## P29531 (P24 oleosin isoform B) in Glycine max

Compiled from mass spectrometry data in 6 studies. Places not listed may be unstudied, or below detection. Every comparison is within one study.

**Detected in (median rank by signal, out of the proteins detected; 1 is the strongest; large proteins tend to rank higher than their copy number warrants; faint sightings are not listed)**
- tofu | #13 of 1300 (1 study)
- alternative protein food | #26 of 4300 (1 study)
- tempeh (microbial community with Glycine max) | #18 of 1100 (1 study)
- soy milk | #7 of 160 (1 study)
- seed | #59 of 1800 (2 studies, 32 to 86)
- radicle | #81 of 3100 (1 study)
- miso (microbial community with Glycine max) | #220 of 1200 (1 study)

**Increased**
- radicles of germinating soybean seeds | 50 mM CaCl2 vs water | 2.5x (n=3)